== Mus musculus Phospholipase A1 member A (Pla1a) ==

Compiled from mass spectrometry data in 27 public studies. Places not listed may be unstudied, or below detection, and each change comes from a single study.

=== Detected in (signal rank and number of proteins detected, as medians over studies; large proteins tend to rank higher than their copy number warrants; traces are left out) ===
* urine — #340 of 640 (3 studies, 270 to 780)
* ascites — #590 of 1500 (2 studies, 580 to 600)
* podocytes — #1600 of 7400 (1 study)
* blood plasma — #900 of 1700 (2 studies, 560 to 1200)
* cerebrospinal fluid — #1100 of 1900 (2 studies, 820 to 1300)
* reprogrammed hepatocytes — #1700 of 3800 (1 study)
* gonadal white adipocytes — #3500 of 7600 (1 study)
* liver — #5100 of 8600 (3 studies, 4900 to 5900)
* cortex — #4600 of 6700 (1 study)
* hepatoma cells — #5800 of 8600 (1 study)

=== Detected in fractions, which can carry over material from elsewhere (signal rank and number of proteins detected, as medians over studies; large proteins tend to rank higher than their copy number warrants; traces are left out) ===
* reprogrammed hepatocytes, culture medium — #39 of 1700 (1 study)
* blood serum, depleted of abundant proteins — #160 of 1700 (2 studies, 90 to 240)
* blood plasma, extracellular vesicles — #360 of 1500 (1 study)
* primary hepatocytes, culture medium — #830 of 2900 (1 study)

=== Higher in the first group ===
* 5 days after Trypanosoma brucei brucei infection vs before infection, in haptoglobin-knockout mice [blood plasma of haptoglobin-knockout mice]: 4.6× (n=4)
* 12 days after Trypanosoma brucei brucei infection vs before infection, in haptoglobin-knockout mice [blood plasma of haptoglobin-knockout mice]: 2.1× (n=3)
* 6-AN/Cys@ZIF-8 (24 h) vs untreated [mouse Hepa1-6 hepatoma cells]: 1.6× (n=4)
* hepatocyte Tsc1 knockout with RagA GTP vs wild type [livers of adult female mice after 24 h fasting]: 1.5× (n=4)
* bleomycin-induced fibrosis at day 28 vs healthy day 0 [lung tissue of mice]: 2.7× (n=4)

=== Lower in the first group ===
* 4 weeks vs 1 week of age [kidney of C57BL/6J mice]: 2.1× (n=10)
* BB94 vs DMSO [conditioned medium of cultured pancreatic cancer cells derived from KPCP mouse tumors]: 2.1× (n=3)
* proximal tubule megalin deletion vs Cre-negative control, before cardiac arrest and CPR [24 h urine collections from adult LRP2(fl/fl);apoE-Cre mice]: 2.5× (n=2)